# rplX Large ribosomal subunit protein uL24, Yersinia pestis

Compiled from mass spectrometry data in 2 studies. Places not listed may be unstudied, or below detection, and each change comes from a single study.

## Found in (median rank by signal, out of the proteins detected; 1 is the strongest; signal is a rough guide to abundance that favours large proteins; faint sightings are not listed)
- flea proventriculus (Yersinia pestis with Xenopsylla cheopis): #250 of 1300 (1 study)
- cultured cells: #400 of 1600 (1 study)

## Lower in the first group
- hdfR deletion vs wild type, grown at 21 °C [Yersinia pestis KIM10+ grown in LB broth at 21 °C to mid-exponential phase]: 1.6× (n=5)